== Ribosomal silencing factor RsfS (rsfS), Bordetella pertussis [Q7VWE5] ==

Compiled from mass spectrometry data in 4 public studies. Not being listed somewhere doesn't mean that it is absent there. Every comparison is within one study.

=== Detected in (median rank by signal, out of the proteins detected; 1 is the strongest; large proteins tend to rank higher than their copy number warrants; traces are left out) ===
• cultured cells: #460 of 1500 (4 studies, 350 to 580)

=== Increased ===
• hfq deletion vs wild type, both in iron-depleted medium — Bordetella pertussis Tohama I cultured in Steiner-Scholte medium — quantified only in hfq mutant iron-depleted (n=4)
• iron-depleted vs iron-replete medium, hfq mutant — Bordetella pertussis Tohama I cultured in Steiner-Scholte medium — 2.5-fold (n=4)

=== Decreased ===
• iron-depleted vs iron-replete medium, wild type — Bordetella pertussis Tohama I cultured in Steiner-Scholte medium — quantified only in WT iron-replete (n=4)